At4g21020 Late embryogenesis abundant protein (LEA) family protein in Arabidopsis thaliana

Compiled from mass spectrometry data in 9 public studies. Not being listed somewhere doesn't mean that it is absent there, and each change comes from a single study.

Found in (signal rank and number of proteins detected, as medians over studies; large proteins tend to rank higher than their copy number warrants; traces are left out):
• dry seed | #42 of 2800 (1 study)
• seed | #85 of 1400 (3 studies, 44 to 640)

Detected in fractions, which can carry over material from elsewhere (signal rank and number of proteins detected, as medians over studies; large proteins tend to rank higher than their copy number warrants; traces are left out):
• seed, polysomes | #92 of 5300 (1 study)
• seed, monosomes | #110 of 6300 (1 study)
• germinating seed, heat-stable proteome | #36 of 490 (1 study)
• seed, heat-stable proteome | #37 of 250 (1 study)
• seedling, heat-stable proteome | #100 of 650 (1 study)
• hypocotyl, cytosol | #750 of 2900 (1 study)

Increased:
• seeds of Arabidopsis thaliana accession Cvi-0 vs seeds of Arabidopsis thaliana accession Col-0 | Cvi-0 vs Col-0, imbibed seeds, monosomal fraction | 4.8× (n=3)
• seeds of Arabidopsis thaliana accession Cvi-0 vs seeds of Arabidopsis thaliana accession Col-0 | Cvi-0 vs Col-0, imbibed seeds, polysomal fraction | 8.5× (n=3)
• Arabidopsis thaliana plants | carbon starvation vs control with carbon, in atg5 knockout | 1.8× (n=4)
• Arabidopsis thaliana plants | nitrogen starvation vs control with nitrogen, in atg7 knockout | 1.9× (n=4)

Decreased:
• seeds of Arabidopsis thaliana Col-0 | 48 h vs 26 h after imbibition | 2.2× (n=3)
• seeds of Arabidopsis thaliana accession Col-0 | imbibed (48 h) vs after-ripened seeds, monosomal fraction | 3.4× (n=3)
• seeds of Arabidopsis thaliana accession Col-0 | imbibed (48 h) vs freshly harvested seeds, polysomal fraction | 7.1× (n=3)
• whole seedlings of Arabidopsis thaliana Col-0 grown 3 days in the dark | 24 h white light vs 0 h (etiolated) | 1.7× (n=3)
• whole seedlings of Arabidopsis thaliana Col-0 grown 3 days in the dark | 48 h white light vs 0 h (etiolated) | 2.6× (n=3)
• whole seedlings of Arabidopsis thaliana Col-0 grown 3 days in the dark | 72 h white light vs 0 h (etiolated) | 3.1× (n=3)
• whole seedlings of Arabidopsis thaliana Col-0 grown 3 days in the dark | 96 h white light vs 0 h (etiolated) | 4.3× (n=3)